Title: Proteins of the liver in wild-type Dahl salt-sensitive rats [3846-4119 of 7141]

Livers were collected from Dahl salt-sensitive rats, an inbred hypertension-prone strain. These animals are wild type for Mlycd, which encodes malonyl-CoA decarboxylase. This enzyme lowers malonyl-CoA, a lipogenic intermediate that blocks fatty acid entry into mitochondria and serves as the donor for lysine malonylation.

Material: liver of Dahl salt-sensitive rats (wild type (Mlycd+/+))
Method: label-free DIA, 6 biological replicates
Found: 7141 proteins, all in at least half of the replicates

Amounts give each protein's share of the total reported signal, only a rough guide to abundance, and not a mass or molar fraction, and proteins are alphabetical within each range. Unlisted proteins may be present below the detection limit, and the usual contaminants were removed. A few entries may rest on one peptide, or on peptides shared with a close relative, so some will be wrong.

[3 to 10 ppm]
Symbol	Protein
A0A0G2JTT4	
A0A0G2K0I6	
A0A8I5ZM67	
A0A8I5ZRU1	
A0A8I6G4V0	
Aasdhppt	L-aminoadipate-semialdehyde dehydrogenase-phosphopantetheinyl transferase
Abhd3	Phospholipase ABHD3
Abhd6	Monoacylglycerol lipase ABHD6
Adam10	Disintegrin and metalloproteinase domain-containing protein 10
Ado	2-aminoethanethiol dioxygenase
Agps	Alkyldihydroxyacetonephosphate synthase, peroxisomal
Akr1c19	Aldo-keto reductase family 1, member C19
Anapc5	Anaphase-promoting complex subunit 5
Angel2	Angel homolog 2
Angptl6	Angiopoietin-like 6
Ankrd28	Serine/threonine-protein phosphatase 6 regulatory ankyrin repeat subunit A
Anks1a	Ankyrin repeat and sterile alpha motif domain containing 1A
Antkmt	Adenine nucleotide translocase lysine methyltransferase
Apba3	Amyloid-beta A4 precursor protein-binding family A member 3
Arhgef26	Rho guanine nucleotide exchange factor 26
Arsl	Steryl-sulfatase
Atad2b	ATPase family, AAA domain containing 2B
Ate1	Arginyl-tRNA--protein transferase 1
Atp1b1	Sodium/potassium-transporting ATPase subunit beta-1
Atp9a	Phospholipid-transporting ATPase
Atp9b	Probable phospholipid-transporting ATPase IIB
Atxn3	Ataxin-3
Avpr1a	Vasopressin V1a receptor
B0BMX6	
B1WC70	
B2GV62	
B2RYM8	
B2RYT4	
B2RZB0	
B2RZB5	
B5DF74	
B5DF98	
Bag5	BAG family molecular chaperone regulator 5
Bcas2	Pre-mRNA-splicing factor SPF27
Bcl7b	BAF chromatin remodeling complex subunit BCL7B
Becn1	Beclin-1
Bloc1s3	Biogenesis of lysosome-related organelles complex 1 subunit 3
Bmp2k	non-specific serine/threonine protein kinase
Bop1	Ribosome biogenesis protein BOP1
Borcs8	BLOC-1 related complex subunit 8
Bpgm	Phosphoglycerate mutase
Bri3bp	Bri3 binding protein
C19h1orf198	Similar to human chromosome 1 open reading frame 198
C1qc	Complement C1q subcomponent subunit C
C7h8orf33	Similar to human chromosome 8 open reading frame 33
Ca5b	Carbonic anhydrase 5B, mitochondrial
Cap2	Adenylyl cyclase-associated protein 2
Casp7	Caspase 7
Casp8	Caspase-8
Casp8ap2	CASP8-associated protein 2
Cbfb	Core-binding factor subunit beta
Ccdc124	Coiled-coil domain containing 124
Ccnk	Cyclin-K
Ccny	Cyclin Y
Cdc42ep4	CDC42 effector protein 4
Cdc73	Parafibromin
Cds2	Phosphatidate cytidylyltransferase 2
Cfhr2	Complement factor H-related 2
Chp1	Calcineurin B homologous protein 1
Chuk	Inhibitor of nuclear factor kappa-B kinase subunit alpha
Ciapin1	Anamorsin
Cirbp	Cold-inducible RNA-binding protein
Clasp1	Cytoplasmic linker associated protein 1
Cldnd1	Claudin domain containing 1
Clec16a	C-type lectin domain containing 16A
Cnn2	Calponin
Cnot10	CCR4-NOT transcription complex subunit 10
Cnot2	CCR4-NOT transcription complex, subunit 2
Cnot3	CCR4-NOT transcription complex, subunit 3
Cnot6l	poly(A)-specific ribonuclease
Cog4	Conserved oligomeric Golgi complex subunit 4
Col6a5	Collagen alpha-5(VI) chain
Commd6	COMM domain-containing protein 6
Coq2	4-hydroxybenzoate polyprenyltransferase, mitochondrial
Crnkl1	Crooked neck-like protein 1
Csnk2b	Casein kinase II subunit beta
Cst3	Cystatin-C
Ctif	Cap binding complex dependent translation initiation factor
Cyp2b14	Cytochrome P450
D3ZHB5	
D3ZNK1	
D4A1A5	
Dag1	Dystroglycan 1
Ddhd2	DDHD domain containing 2
Dhdds	Alkyl transferase
Dnajb4	DnaJ heat shock protein family (Hsp40) member B4
Dnajc25	DnaJ homolog subfamily C member 25
Efemp1	EGF-containing fibulin-like extracellular matrix protein 1
Eif1	Eukaryotic translation initiation factor 1, pseudogene 8
Eif2ak4	eIF-2-alpha kinase GCN2
ENSRNOG00000066971	Ig-like domain-containing protein
ENSRNOG00000070169	Ig-like domain-containing protein
Etnppl	Ethanolamine-phosphate phospho-lyase
Exoc8	Exocyst complex component 8
Ezr	Ezrin
Fam98a	Protein FAM98A
Fcgr3a	Low affinity immunoglobulin gamma Fc region receptor III-A
Fdft1	Squalene synthase
Fen1	Flap endonuclease 1
Fgd4	FYVE, RhoGEF and PH domain-containing protein 4
Fhip2a	FHF complex subunit HOOK interacting protein 2A
Fhod1	Formin homology 2 domain containing 1
Fmo4	Dimethylaniline monooxygenase [N-oxide-forming] 4
Foxred1	FAD-dependent oxidoreductase domain-containing protein 1
Fscn1	Fascin
Galnt2	Polypeptide N-acetylgalactosaminyltransferase
Gatm	Glycine amidinotransferase, mitochondrial
Gcc2	GRIP and coiled-coil domain-containing protein 2
Gnpat	Dihydroxyacetone phosphate acyltransferase
Golga7	Golgin subfamily A member 7
Gorasp1	Golgi reassembly-stacking protein 1
Gpx7	Glutathione peroxidase
Gtf2f2	General transcription factor IIF subunit 2
Habp4	Intracellular hyaluronan-binding protein 4
Hccs	Holocytochrome c-type synthase
Hck	Tyrosine-protein kinase HCK
Hdgfl2	Hepatoma-derived growth factor-related protein 2
Hikeshi	Protein Hikeshi
Hscb	Iron-sulfur cluster co-chaperone protein HscB
Hsdl1	Inactive hydroxysteroid dehydrogenase-like protein 1
Igfbp7	Insulin-like growth factor binding protein 7
Il6st	Interleukin-6 receptor subunit beta
Impact	Protein IMPACT
Insr	Insulin receptor
Ints12	Integrator complex subunit 12
Itch	E3 ubiquitin-protein ligase
Itfg1	T-cell immunomodulatory protein
Itpr1	Inositol 1,4,5-trisphosphate-gated calcium channel ITPR1
Kalrn	Kalirin
Kiaa1671	KIAA1671 homolog
Kpna6	Importin subunit alpha
Lamtor2	Late endosomal/lysosomal adaptor, MAPK and MTOR activator 2
Larp1b	La ribonucleoprotein 1B
Lgals3bp	Galectin-3-binding protein
Lmcd1	LIM and cysteine-rich domains protein 1
Lrrfip2	Leucine-rich repeat flightless-interacting protein 2
Luc7l2	RNA-binding protein Luc7-like
Man1b1	Endoplasmic reticulum mannosyl-oligosaccharide 1,2-alpha-mannosidase
Mapre3	Microtubule-associated protein RP/EB family member 3
Mark2	Serine/threonine-protein kinase MARK2
Mcpt8	Mast cell protease 8
Mecp2	Methyl-CpG-binding protein 2
Meis2	Meis homeobox 2
Mfap1al1	Microfibrillar-associated protein 1A like 1
Midn	Midnolin
Mios	Meiosis regulator for oocyte development
Mreg	Melanoregulin
Mrpl10	Large ribosomal subunit protein uL10m
Mrps18a	Mitochondrial ribosomal protein S18A
Mrps18b	Small ribosomal subunit protein mS40
Mrps33	Small ribosomal subunit protein mS33
Mrps7	Small ribosomal subunit protein uS7m
Mrto4	Ribosome assembly factor mrt4
Mst1	Hepatocyte growth factor-like protein
Mt-atp6	ATP synthase F(0) complex subunit a
Mtif3	Translation initiation factor IF-3, mitochondrial
Mul1	Mitochondrial ubiquitin ligase activator of NFKB 1
Mvb12a	Multivesicular body subunit 12A
Myo7b	Unconventional myosin-VIIb
Naa30	N-alpha-acetyltransferase 30
Nbeal2	Neurobeachin-like 2
Nelfa	Negative elongation factor complex member A
Nfia	Nuclear factor 1 A-type
Nifk	MKI67 FHA domain-interacting nucleolar phosphoprotein
Nrbp1	Nuclear receptor-binding protein
Nucks1	Nuclear ubiquitous casein and cyclin-dependent kinase substrate 1
Numbl	Numb-like protein
Nup37	Nucleoporin Nup37
Nup43	LOC683983 protein
Optn	Optineurin
Pank4	4'-phosphopantetheine phosphatase
Parp16	Protein mono-ADP-ribosyltransferase PARP16
Paxbp1	PAX3 and PAX7 binding protein 1
Pdpk1	3-phosphoinositide-dependent protein kinase 1
Pfkp	ATP-dependent 6-phosphofructokinase, platelet type
Pip4p2	Type 2 phosphatidylinositol 4,5-bisphosphate 4-phosphatase
Pkp3	Plakophilin-3
Plcg1	1-phosphatidylinositol 4,5-bisphosphate phosphodiesterase gamma-1
Poglut1	Protein O-glucosyltransferase 1
Poldip3	DNA polymerase delta interacting protein 3
Ppp4r3a	SMEK homolog 1
Ppp6r2	Protein phosphatase 6, regulatory subunit 2
Psmg1	Proteasome assembly chaperone 1
Pstpip2	Proline-serine-threonine phosphatase-interacting protein 2
Q5M951	UPF0688 protein C1orf174 homolog
Q6AYA7	
Rab11a	Ras-related protein Rab-11A
Rab21	Ras-related protein Rab-21
Rab24	RAB24, member RAS oncogene family
Rab3ip	Rab-3A-interacting protein
Rabgef1	RAB guanine nucleotide exchange factor 1
Ralgapa1	Ral GTPase-activating protein subunit alpha-1
Rbbp5	Retinoblastoma-binding protein 5
Rbm5	RNA-binding protein 5
Rbms1	RNA-binding motif, single-stranded-interacting protein 1
Rcc1l	RCC1-like G exchanging factor-like protein
Rfc2	Replication factor C subunit 2
Rfc4	Replication factor C subunit 4
Rnasek	BPTF-associated chromatin complex component 1
Rnf113a2	Ring finger protein 113A2
Rnf39	RING finger protein 39
Rpl31l12	Large ribosomal subunit protein eL31
Rpp30	Ribonuclease P/MRP subunit p30
Rps6kb1	Ribosomal protein S6 kinase beta-1
Rrp12	Ribosomal RNA processing 12
Shtn1	Shootin-1
Sin3a	Paired amphipathic helix protein Sin3a
Slc16a12	Monocarboxylate transporter 12
Slc17a5	Sialin
Slc25a21	Mitochondrial 2-oxodicarboxylate carrier
Slc25a30	Kidney mitochondrial carrier protein 1
Slc2a9	Solute carrier family 2 member 9
Slc35b3	Adenosine 3'-phospho 5'-phosphosulfate transporter 2
Slc3a2	Amino acid transporter heavy chain SLC3A2
Slfn5	Schlafen family member 5
Smad3	Mothers against decapentaplegic homolog 3
Snta1	Alpha-1-syntrophin
Sparc	SPARC
Spns1	Protein spinster homolog 1
Srgap2	SLIT-ROBO Rho GTPase-activating protein 2
Srpk2	non-specific serine/threonine protein kinase
St8sia1	Alpha-N-acetylneuraminide alpha-2,8-sialyltransferase
Stac3	SH3 and cysteine-rich domain-containing protein 3
Stag1	Cohesin subunit SA
Stim2	Stromal interaction molecule 2
Stk10	Serine/threonine-protein kinase 10
Stk24	Serine/threonine-protein kinase 24
Stx8	Syntaxin-8
Taok1	Serine/threonine-protein kinase TAO1
Tdrd7	Tudor domain-containing protein 7
Tex2	Testis expressed 2
Tfip11	Tuftelin-interacting protein 11
Thoc2	THO complex subunit 2
Timm17b	Translocase of inner mitochondrial membrane 17b
Tmem165	Putative divalent cation/proton antiporter TMEM165
Tmem179b	Transmembrane protein 179B
Tmem223	Transmembrane protein 223
Tmem254	Transmembrane protein 254
Tmf1	TATA element modulatory factor 1
Tmod1	Tropomodulin-1
Tns3	Tensin 3
Top3b	DNA topoisomerase
Triap1	TP53 regulated inhibitor of apoptosis 1
Tsc1	Hamartin
Ttgn1	Trans-Golgi network integral membrane protein TGN38
Tut4	RNA uridylyltransferase
Twf2	Twinfilin actin-binding protein 2
Txlng	Taxilin gamma
Tyk2	Tyrosine-protein kinase
Ube2g1	Ubiquitin-conjugating enzyme E2 G1
Ublcp1	Ubiquitin-like domain-containing CTD phosphatase 1
Ubtf	Nucleolar transcription factor 1
Unc79	Unc-79 homolog, NALCN channel complex subunit
Upf2	UPF2, regulator of nonsense mediated mRNA decay
Uqcc3	Ubiquinol-cytochrome-c reductase complex assembly factor 3
Usp40	Ubiquitin carboxyl-terminal hydrolase 40
Ust4r	Integral membrane transport protein UST4r
Vav2	Vav guanine nucleotide exchange factor 2
Vkorc1l1	Vitamin K epoxide reductase complex subunit 1-like protein 1
Vps28	Vacuolar protein sorting-associated protein 28 homolog
Vps52	Vacuolar protein sorting-associated protein 52 homolog
Wdr37	WD repeat-containing protein 37
Wdr44	WD repeat-containing protein 44
Wdr77	Methylosome protein WDR77
Wdr81	WD repeat-containing protein 81
Xab2	Pre-mRNA-splicing factor SYF1
Zfc3h1	Zinc finger, C3H1-type containing
Zfyve19	Zinc finger FYVE-type containing 19
Zhx2	Zinc fingers and homeoboxes protein 2